Title: PA14_54340 – DUF4845 domain-containing protein in Pseudomonas aeruginosa

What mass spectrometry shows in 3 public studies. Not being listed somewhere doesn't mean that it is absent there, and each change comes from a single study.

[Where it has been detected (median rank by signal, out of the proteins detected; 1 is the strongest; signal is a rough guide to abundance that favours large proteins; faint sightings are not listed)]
- pellicle biofilm	#980 of 1800 (1 study)

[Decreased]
- Pseudomonas aeruginosa PA14 cultures; SsoPox W263I lactonase vs inactive SsoPox 5A8: 5.9-fold (n=4)
- Pseudomonas aeruginosa PA14 cultures; SsoPox W263I plus GcL lactonases vs inactive SsoPox 5A8: 3.7-fold (n=4)
- Pseudomonas aeruginosa PA14 liquid cultures; 3 h vs 1 h of growth: 1.5-fold (n=4)
- Pseudomonas aeruginosa PA14 liquid cultures; 10 h vs 1 h of growth: 3.1-fold (n=4)